# CLPT1 ATP-dependent Clp protease ATP-binding subunit CLPT1, chloroplastic, Arabidopsis thaliana

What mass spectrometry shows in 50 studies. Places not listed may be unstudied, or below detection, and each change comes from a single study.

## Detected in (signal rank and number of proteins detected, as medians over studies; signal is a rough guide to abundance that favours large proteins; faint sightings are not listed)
- seedling (Arabidopsis thaliana with Actinacidiphila cocklensis) [rank 630 of 2400 (1 study)]
- seedling (Arabidopsis thaliana with Actinacidiphila bryophytorum) [rank 660 of 2400 (1 study)]
- leaf epidermis (Arabidopsis thaliana with Fusarium graminearum) [rank 830 of 3600 (1 study)]
- leaf epidermis [rank 880 of 3700 (1 study)]
- leaf [rank 740 of 2600 (13 studies, middle half 490 to 1000)]
- whole plant [rank 1000 of 4600 (5 studies, 440 to 1600)]
- seedling [rank 950 of 3800 (18 studies, middle half 710 to 1200)]
- shoot [rank 1100 of 4400 (5 studies, 760 to 3300)]
- rosette [rank 1100 of 3800 (3 studies, 850 to 1200)]
- seed [rank 2000 of 7800 (1 study)]
- root [rank 2300 of 6200 (2 studies, 1600 to 2900)]
- dry seed [rank 1600 of 2800 (1 study)]
- cultured cells [rank 2900 of 5100 (2 studies, 1600 to 4200)]
- cell suspension culture [rank 2900 of 4800 (1 study)]

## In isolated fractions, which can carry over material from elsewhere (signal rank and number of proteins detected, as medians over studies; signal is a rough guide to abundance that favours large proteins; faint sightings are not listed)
- leaf apoplast, apoplastic fluid (Arabidopsis thaliana with Albugo laibachii) [rank 570 of 2000 (1 study)]

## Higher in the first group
- seeds of Arabidopsis thaliana Col-0; 48 h vs 26 h after imbibition: 6.9-fold (n=3)
- seeds of Arabidopsis thaliana Col-0; 72 h vs 48 h after imbibition: 2.8-fold (n=3)
- whole seedlings of Arabidopsis thaliana Col-0 grown 3 days in the dark; 24 h white light vs 0 h (etiolated): 2.3-fold (n=3)
- whole seedlings of Arabidopsis thaliana Col-0 grown 3 days in the dark; 48 h white light vs 0 h (etiolated): 2.2-fold (n=3)
- whole seedlings of Arabidopsis thaliana Col-0 grown 3 days in the dark; 72 h white light vs 0 h (etiolated): 2.1-fold (n=3)
- whole seedlings of Arabidopsis thaliana Col-0 grown 3 days in the dark; 96 h white light vs 0 h (etiolated): 2-fold (n=3)

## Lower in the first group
- 6-day-old Arabidopsis thaliana Col-0 seedlings; lincomycin vs untreated, in Col-0: 1.6-fold (n=3)